# Schizosaccharomyces pombe spi1 (GTP-binding nuclear protein spi1)

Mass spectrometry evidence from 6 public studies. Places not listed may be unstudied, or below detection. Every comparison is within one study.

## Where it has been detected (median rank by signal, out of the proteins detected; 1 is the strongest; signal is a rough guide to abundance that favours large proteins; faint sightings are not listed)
* cultured cells | rank 220 of 1800 (4 studies, 140 to 430)

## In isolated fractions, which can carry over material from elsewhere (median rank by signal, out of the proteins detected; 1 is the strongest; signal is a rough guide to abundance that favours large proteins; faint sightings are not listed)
* cultured cells, culture medium | rank 160 of 2800 (1 study)

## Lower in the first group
* phosphate-free medium for 24 h vs before starvation, in Schizosaccharomyces pombe whole-cell lysates: 2-fold